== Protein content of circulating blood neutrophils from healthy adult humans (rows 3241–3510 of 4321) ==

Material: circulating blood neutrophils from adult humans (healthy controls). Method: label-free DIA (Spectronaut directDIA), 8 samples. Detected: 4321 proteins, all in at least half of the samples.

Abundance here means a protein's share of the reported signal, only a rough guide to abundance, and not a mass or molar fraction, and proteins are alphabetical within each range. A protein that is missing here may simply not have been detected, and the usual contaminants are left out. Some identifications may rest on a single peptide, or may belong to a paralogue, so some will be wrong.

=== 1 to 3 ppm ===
AAMDC (Mth938 domain-containing protein) [Q9H7C9]; AASDHPPT (L-aminoadipate-semialdehyde dehydrogenase-phosphopantetheinyl transferase) [Q9NRN7]; ABAT (4-aminobutyrate aminotransferase, mitochondrial) [P80404]; ABCB10 (ATP-binding cassette sub-family B member 10, mitochondrial) [Q9NRK6]; ABCD1 (ATP-binding cassette sub-family D member 1) [P33897]; ABHD12 (Lysophosphatidylserine lipase ABHD12) [Q8N2K0]; ACSF3 (Malonate--CoA ligase ACSF3, mitochondrial) [Q4G176]; ADGRE1 (Adhesion G protein-coupled receptor E1) [Q14246]; ADO (2-aminoethanethiol dioxygenase) [Q96SZ5]; AGPAT1 (1-acyl-sn-glycerol-3-phosphate acyltransferase alpha) [Q99943]; AHSG (Alpha-2-HS-glycoprotein) [P02765]; AIG1 (Androgen-induced gene 1 protein) [Q9NVV5]; AKR1B1 (Aldo-keto reductase family 1 member B1) [P15121]; ALG10/ALG10B (Dol-P-Glc:Glc(2)Man(9)GlcNAc(2)-PP-Dol alpha-1,2-glucosyltransferase) [Q5BKT4]; ALG11 (GDP-Man:Man(3)GlcNAc(2)-PP-Dol alpha-1,2-mannosyltransferase) [Q2TAA5]; ANKS1A (Ankyrin repeat and SAM domain-containing protein 1A) [Q92625]; APCS (Serum amyloid P-component) [P02743]; APLP2 (Amyloid beta precursor like protein 2) [Q06481]; AQR (RNA helicase aquarius) [O60306]; ARHGEF11 (Rho guanine nucleotide exchange factor 11) [O15085]; ARMC10 (Armadillo repeat-containing protein 10) [Q8N2F6]; ATL2 (Atlastin-2) [Q8NHH9]; ATP9A (Probable phospholipid-transporting ATPase IIA) [O75110]; AZGP1 (Zinc-alpha-2-glycoprotein) [P25311]; BAZ1A (Bromodomain adjacent to zinc finger domain protein 1A) [Q9NRL2].
BCAP29 (B-cell receptor-associated protein 29) [Q9UHQ4]; BCAT2 (Branched-chain-amino-acid aminotransferase, mitochondrial) [O15382]; BCL10 (B-cell lymphoma/leukemia 10) [O95999]; BCL2L15 (Bcl-2-like protein 15) [Q5TBC7]; BLOC1S1 (Biogenesis of lysosome-related organelles complex 1 subunit 1) [P78537]; BPGM (Bisphosphoglycerate mutase) [P07738]; BTF3 (Transcription factor BTF3) [P20290]; BZW2 (eIF5-mimic protein 1) [Q9Y6E2]; C11orf98 (Uncharacterized protein C11orf98) [E9PRG8]; C1RL (Complement C1r subcomponent-like protein) [Q9NZP8]; C3AR1 (C3a anaphylatoxin chemotactic receptor) [Q16581]; CARD16 (Caspase recruitment domain-containing protein 16) [Q5EG05]; CC2D1B (Coiled-coil and C2 domain-containing protein 1B) [Q5T0F9]; CD68 (Macrosialin) [P34810]; CHAMP1 (Chromosome alignment-maintaining phosphoprotein 1) [Q96JM3]; CHMP2B (Charged multivesicular body protein 2b) [Q9UQN3]; CHMP4A (Charged multivesicular body protein 4a) [Q9BY43]; CIAO2A (Cytosolic iron-sulfur assembly component 2A) [Q9H5X1]; CIAPIN1 (Anamorsin) [Q6FI81]; CLEC16A (Protein CLEC16A) [Q2KHT3]; CLPP (ATP-dependent Clp protease proteolytic subunit, mitochondrial) [Q16740]; CMPK2 (UMP-CMP kinase 2, mitochondrial) [Q5EBM0]; COMMD1 (COMM domain-containing protein 1) [Q8N668]; COMMD3 (COMM domain-containing protein 3) [Q9UBI1]; CPSF2 (Cleavage and polyadenylation specificity factor subunit 2) [Q9P2I0].
CPSF4 (Cleavage and polyadenylation specificity factor subunit 4) [O95639]; CRELD2 (Protein disulfide isomerase CRELD2) [Q6UXH1]; CRK (Adapter molecule crk) [P46108]; CSNK1A1 (Casein kinase I isoform alpha) [P48729]; CSNK1G3 (Casein kinase I isoform gamma-3) [Q9Y6M4]; CST3 (Cystatin-C) [P01034]; DAP (Death-associated protein 1) [P51397]; DBI (Acyl-CoA-binding protein) [P07108]; DBR1 (Lariat debranching enzyme) [Q9UK59]; DCTN5 (Dynactin subunit 5) [Q9BTE1]; DENND2D (DENN domain-containing protein 2D) [Q9H6A0]; DHX38 (Pre-mRNA-splicing factor ATP-dependent RNA helicase PRP16) [Q92620]; DIDO1 (Death-inducer obliterator 1) [Q9BTC0]; DIS3 (Exosome complex exonuclease RRP44) [Q9Y2L1]; DMXL2 (DmX-like protein 2) [Q8TDJ6]; DPAGT1 (UDP-N-acetylglucosamine--dolichyl-phosphate N-acetylglucosaminephosphotransferase) [Q9H3H5]; DPP9 (Dipeptidyl peptidase 9) [Q86TI2]; DPY19L1 (Protein C-mannosyl-transferase DPY19L1) [Q2PZI1]; DUT (Deoxyuridine 5'-triphosphate nucleotidohydrolase, mitochondrial) [P33316]; DYNLL1 (Dynein light chain 1, cytoplasmic) [P63167]; EIF4E3 (Eukaryotic translation initiation factor 4E type 3) [Q8N5X7]; EPG5 (Ectopic P granules protein 5 homolog) [Q9HCE0]; ERLEC1 (Endoplasmic reticulum lectin 1) [Q96DZ1]; EXOSC2 (Exosome complex component RRP4) [Q13868]; EXOSC4 (Exosome complex component RRP41) [Q9NPD3].
FBXL20 (F-box/LRR-repeat protein 20) [Q96IG2]; FBXO6 (F-box only protein 6) [Q9NRD1]; FGG (Fibrinogen gamma chain) [P02679]; FHIP1B (FHF complex subunit HOOK-interacting protein 1B) [Q8N612]; FHOD1 (FH1/FH2 domain-containing protein 1) [Q9Y613]; FXR1 (RNA-binding protein FXR1) [P51114]; G3BP2 (Ras GTPase-activating protein-binding protein 2) [Q9UN86]; GBP5 (Guanylate-binding protein 5) [Q96PP8]; GDE1 (Glycerophosphodiester phosphodiesterase 1) [Q9NZC3]; GMEB1 (Glucocorticoid modulatory element-binding protein 1) [Q9Y692]; GRPEL1 (GrpE protein homolog 1, mitochondrial) [Q9HAV7]; GTF2F2 (General transcription factor IIF subunit 2) [P13984]; HEATR5B (HEAT repeat-containing protein 5B) [Q9P2D3]; HIF1AN (Hypoxia-inducible factor 1-alpha inhibitor) [Q9NWT6]; HIKESHI (Protein Hikeshi) [Q53FT3]; HMGN5 (High mobility group nucleosome-binding domain-containing protein 5) [P82970]; HSPB1 (Heat shock protein beta-1) [P04792]; HYI (Putative hydroxypyruvate isomerase) [Q5T013]; IDO1 (Indoleamine 2,3-dioxygenase 1) [P14902]; IL1RAP (Interleukin-1 receptor accessory protein) [Q9NPH3]; INTS4 (Integrator complex subunit 4) [Q96HW7]; ITGAE (Integrin alpha-E) [P38570]; JAGN1 (Protein jagunal homolog 1) [Q8N5M9]; JAK2 (Tyrosine-protein kinase JAK2) [O60674]; KDM2A (Lysine-specific demethylase 2A) [Q9Y2K7].
KIAA0040 (Uncharacterized protein KIAA0040) [Q15053]; KIAA0930 (Uncharacterized protein KIAA0930) [Q6ICG6]; KNG1 (Kininogen-1) [P01042]; LACTB2 (Endoribonuclease LACTB2) [Q53H82]; LANCL2 (LanC-like protein 2) [Q9NS86]; MAP3K7 (Mitogen-activated protein kinase kinase kinase 7) [O43318]; MCF2L2 (Probable guanine nucleotide exchange factor MCF2L2) [Q86YR7]; MDP1 (Magnesium-dependent phosphatase 1) [Q86V88]; METAP2 (Methionine aminopeptidase 2) [P50579]; MFAP1 (Microfibrillar-associated protein 1) [P55081]; MFSD1 (Lysosomal dipeptide transporter MFSD1) [Q9H3U5]; MIOS (GATOR2 complex protein MIOS) [Q9NXC5]; MORC3 (MORC family CW-type zinc finger protein 3) [Q14149]; MPC1 (Mitochondrial pyruvate carrier 1) [Q9Y5U8]; MPP7 (MAGUK p55 subfamily member 7) [Q5T2T1]; MSH2 (DNA mismatch repair protein Msh2) [P43246]; MT-ND1 (NADH-ubiquinone oxidoreductase chain 1) [P03886]; MTM1 (Myotubularin) [Q13496]; MTMR10 (Myotubularin-related protein 10) [Q9NXD2]; MVB12A (Multivesicular body subunit 12A) [Q96EY5]; MVB12B (Multivesicular body subunit 12B) [Q9H7P6]; MYCBP (c-Myc-binding protein) [Q99417]; NAT1 (Arylamine N-acetyltransferase 1) [P18440]; NBN (Nibrin) [O60934]; NCOA5 (Nuclear receptor coactivator 5) [Q9HCD5].
NDUFA7 (NADH dehydrogenase [ubiquinone] 1 alpha subcomplex subunit 7) [O95182]; NELFA (Negative elongation factor A) [Q9H3P2]; NELFB (Negative elongation factor B) [Q8WX92]; NFYB (Nuclear transcription factor Y subunit beta) [P25208]; NGLY1 (Peptide-N(4)-(N-acetyl-beta-glucosaminyl)asparagine amidase) [Q96IV0]; NKIRAS2 (NF-kappa-B inhibitor-interacting Ras-like protein 2) [Q9NYR9]; NOSIP (Nitric oxide synthase-interacting protein) [Q9Y314]; ODF2 (Outer dense fiber protein 2) [Q5BJF6]; OXER1 (Oxoeicosanoid receptor 1) [Q8TDS5]; P2RY8 (S-geranylgeranyl-glutathione receptor P2RY8) [Q86VZ1]; PABPC4 (Polyadenylate-binding protein 4) [Q13310]; PANK2 (Pantothenate kinase 2, mitochondrial) [Q9BZ23]; PELO (Protein pelota homolog) [Q9BRX2]; PELP1 (Proline-, glutamic acid- and leucine-rich protein 1) [Q8IZL8]; PFDN4 (Prefoldin subunit 4) [Q9NQP4]; PGM3 (Phosphoacetylglucosamine mutase) [O95394]; PIM2 (Serine/threonine-protein kinase pim-2) [Q9P1W9]; PNPO (Pyridoxine-5'-phosphate oxidase) [Q9NVS9]; POLR2C (DNA-directed RNA polymerase II subunit RPB3) [P19387]; POLR2H (DNA-directed RNA polymerases I, II, and III subunit RPABC3) [P52434]; PPFIA1 (Liprin-alpha-1) [Q13136]; PRAF2 (PRA1 family protein 2) [O60831]; PRPF38A (Pre-mRNA-splicing factor 38A) [Q8NAV1]; PSAT1 (Phosphoserine aminotransferase) [Q9Y617]; PTRH2 (Peptidyl-tRNA hydrolase 2, mitochondrial) [Q9Y3E5].
PURB (Transcriptional regulator protein Pur-beta) [Q96QR8]; RBBP5 (Retinoblastoma-binding protein 5) [Q15291]; RBBP9 (Serine hydrolase RBBP9) [O75884]; RBKS (Ribokinase) [Q9H477]; RBM12B (RNA-binding protein 12B) [Q8IXT5]; RBM17 (Splicing factor 45) [Q96I25]; RBM27 (RNA-binding protein 27) [Q9P2N5]; RBMS1 (RNA-binding motif, single-stranded-interacting protein 1) [P29558]; RBMXL1 (RNA binding motif protein, X-linked-like-1) [Q96E39]; RFC4 (Replication factor C subunit 4) [P35249]; RFC5 (Replication factor C subunit 5) [P40937]; RGL2 (Ral guanine nucleotide dissociation stimulator-like 2) [O15211]; RIT1 (GTP-binding protein Rit1) [Q92963]; RNF7 (RING-box protein 2) [Q9UBF6]; RPL37A (Large ribosomal subunit protein eL43) [P61513]; RTF2 (Replication termination factor 2) [Q9BY42]; SAP130 (Histone deacetylase complex subunit SAP130) [Q9H0E3]; SCAF4 (SR-related and CTD-associated factor 4) [O95104]; SDHC (Succinate dehydrogenase cytochrome b560 subunit, mitochondrial) [Q99643]; SELPLG (P-selectin glycoprotein ligand 1) [Q14242]; SIGLEC7 (Sialic acid-binding Ig-like lectin 7) [Q9Y286]; SLAIN2 (SLAIN motif-containing protein 2) [Q9P270]; SLC12A9 (Solute carrier family 12 member 9) [Q9BXP2]; SLC31A1 (High affinity copper uptake protein 1) [O15431]; SLC49A4 (Solute carrier family 49 member 4) [Q96SL1].
SLC4A1AP (Kanadaptin) [Q9BWU0]; SLC66A3 (Solute carrier family 66 member 3) [Q8N755]; SLC9A1 (Sodium/hydrogen exchanger 1) [P19634]; SMAP1 (Stromal membrane-associated protein 1) [Q8IYB5]; SPATA13 (Spermatogenesis-associated protein 13) [Q96N96]; SREK1 (Splicing regulatory glutamine/lysine-rich protein 1) [Q8WXA9]; SSR3 (Translocon-associated protein subunit gamma) [Q9UNL2]; STAG1 (Cohesin subunit SA-1) [Q8WVM7]; STARD3 (StAR-related lipid transfer protein 3) [Q14849]; STAT5A (Signal transducer and activator of transcription 5A) [P42229]; SUCNR1 (Succinate receptor 1) [Q9BXA5]; SULF2 (Extracellular sulfatase Sulf-2) [Q8IWU5]; SUPT4H1 (Transcription elongation factor SPT4) [P63272]; SURF1 (Surfeit locus protein 1) [Q15526]; TAPBPL (Tapasin-related protein) [Q9BX59]; TBCE (Tubulin-specific chaperone E) [Q15813]; TCEA1 (Transcription elongation factor A protein 1) [P23193]; TERF2 (Telomeric repeat-binding factor 2) [Q15554]; TIMM44 (Mitochondrial import inner membrane translocase subunit TIM44) [O43615]; TIMM50 (Mitochondrial import inner membrane translocase subunit TIM50) [Q3ZCQ8]; TLR1 (Toll-like receptor 1) [Q15399]; TMSB10 (Thymosin beta-10) [P63313]; TOM1L2 (TOM1-like protein 2) [Q6ZVM7]; TOR1AIP2 (Torsin-1A-interacting protein 2) [Q8NFQ8]; TP53RK (EKC/KEOPS complex subunit TP53RK) [Q96S44].
TRAFD1 (TRAF-type zinc finger domain-containing protein 1) [O14545]; TRAPPC13 (Trafficking protein particle complex subunit 13) [A5PLN9]; TRIM26 (Tripartite motif-containing protein 26) [Q12899]; TSFM (Elongation factor Ts, mitochondrial) [P43897]; TUT7 (Terminal uridylyltransferase 7) [Q5VYS8]; UBE2H (Ubiquitin-conjugating enzyme E2 H) [P62256]; UBL5 (Ubiquitin-like protein 5) [Q9BZL1]; UBXN2B (UBX domain-containing protein 2B) [Q14CS0]; UQCR11 (Cytochrome b-c1 complex subunit 10) [O14957]; USP32 (Ubiquitin carboxyl-terminal hydrolase 32) [Q8NFA0]; USP8 (Ubiquitin carboxyl-terminal hydrolase 8) [P40818]; VAMP2 (Vesicle-associated membrane protein 2) [P63027]; VPS37A (Vacuolar protein sorting-associated protein 37A) [Q8NEZ2]; WASHC2A (WASH complex subunit 2A) [Q641Q2]; WLS (Protein wntless homolog) [Q5T9L3]; XRCC4 (DNA repair protein XRCC4) [Q13426]; YLPM1 (YLP motif-containing protein 1) [P49750]; YOD1 (Ubiquitin thioesterase OTU1) [Q5VVQ6]; ZBTB7B (Zinc finger and BTB domain-containing protein 7B) [O15156]; ZC3H15 (Zinc finger CCCH domain-containing protein 15) [Q8WU90]; ZC3H18 (Zinc finger CCCH domain-containing protein 18) [Q86VM9]; ZC3H4 (Zinc finger CCCH domain-containing protein 4) [Q9UPT8]; ZFR (Zinc finger RNA-binding protein) [Q96KR1]; ZFYVE1 (Zinc finger FYVE domain-containing protein 1) [Q9HBF4]; ZMAT2 (Zinc finger matrin-type protein 2) [Q96NC0].

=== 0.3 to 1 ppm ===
ACP6 (Lysophosphatidic acid phosphatase type 6) [Q9NPH0]; AKAP8L (A-kinase anchor protein 8-like) [Q9ULX6]; APH1B (Gamma-secretase subunit APH-1B) [Q8WW43]; ARFGAP1 (ADP-ribosylation factor GTPase-activating protein 1) [Q8N6T3]; ARIH1 (E3 ubiquitin-protein ligase ARIH1) [Q9Y4X5]; ATP5IF1 (ATPase inhibitor, mitochondrial) [Q9UII2]; BAG5 (BAG family molecular chaperone regulator 5) [Q9UL15]; BLOC1S6 (Biogenesis of lysosome-related organelles complex 1 subunit 6) [Q9UL45]; CBR3 (Carbonyl reductase [NADPH] 3) [O75828]; CCDC50 (Coiled-coil domain-containing protein 50) [Q8IVM0]; CEBPD (CCAAT/enhancer-binding protein delta) [P49716]; CHMP7 (Charged multivesicular body protein 7) [Q8WUX9]; CHRAC1 (Chromatin accessibility complex protein 1) [Q9NRG0]; CLEC2B (C-type lectin domain family 2 member B) [Q92478]; CYP27A1 (Sterol 26-hydroxylase, mitochondrial) [Q02318]; DDX41 (Probable ATP-dependent RNA helicase DDX41) [Q9UJV9]; DMXL1 (DmX-like protein 1) [Q9Y485]; EP400 (E1A-binding protein p400) [Q96L91].
EVL (Ena/VASP-like protein) [Q9UI08]; HSD17B3 (17-beta-hydroxysteroid dehydrogenase type 3) [P37058]; INTS1 (Integrator complex subunit 1) [Q8N201]; KDELR2 (ER lumen protein-retaining receptor 2) [P33947]; KDM1A (Lysine-specific histone demethylase 1A) [O60341]; LY96 (Lymphocyte antigen 96) [Q9Y6Y9]; MAP4K2 (Mitogen-activated protein kinase kinase kinase kinase 2) [Q12851]; MARCHF5 (E3 ubiquitin-protein ligase MARCHF5) [Q9NX47]; MCCC2 (Methylcrotonoyl-CoA carboxylase beta chain, mitochondrial) [Q9HCC0]; MICOS13 (MICOS complex subunit MIC13) [Q5XKP0]; MORF4L1 (Mortality factor 4-like protein 1) [Q9UBU8]; MPPE1 (Metallophosphoesterase 1) [Q53F39]; MTX2 (Metaxin-2) [O75431]; NTPCR (Cancer-related nucleoside-triphosphatase) [Q9BSD7]; PAAF1 (Proteasomal ATPase-associated factor 1) [Q9BRP4]; PFKFB3 (6-phosphofructo-2-kinase/fructose-2,6-bisphosphatase 3) [Q16875]; PLEKHG3 (Pleckstrin homology domain-containing family G member 3) [A1L390]; RCE1 (CAAX prenyl protease 2) [Q9Y256].
RNF149 (E3 ubiquitin-protein ligase RNF149) [Q8NC42]; SRSF5 (Serine/arginine-rich splicing factor 5) [Q13243]; TAX1BP1 (Tax1-binding protein 1) [Q86VP1]; TDRD12 (Putative ATP-dependent RNA helicase TDRD12) [Q587J7]; TPST2 (Protein-tyrosine sulfotransferase 2) [O60704]; VRK3 (Serine/threonine-protein kinase VRK3) [Q8IV63]; VTI1A (Vesicle transport through interaction with t-SNAREs homolog 1A) [Q96AJ9]; XAB2 (Pre-mRNA-splicing factor SYF1) [Q9HCS7]; ZMYND8 (MYND-type zinc finger-containing chromatin reader ZMYND8) [Q9ULU4].